**LOC100272649 (Purple acid phosphatase) in Zea mays**

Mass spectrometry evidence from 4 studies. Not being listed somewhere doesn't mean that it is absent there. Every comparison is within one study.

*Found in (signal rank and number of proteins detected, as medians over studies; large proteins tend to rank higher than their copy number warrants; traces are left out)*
root	rank 630 of 3100 (2 studies, 420 to 840)

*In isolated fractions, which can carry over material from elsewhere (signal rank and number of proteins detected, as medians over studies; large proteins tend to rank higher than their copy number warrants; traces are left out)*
root apoplast, apoplastic fluid	rank 270 of 1200 (1 study)

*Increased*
drought (10 days) vs well-watered, in inbred B73 [RuBisCO-depleted leaf extracts of maize inbred B73]: 2.5x (n=3)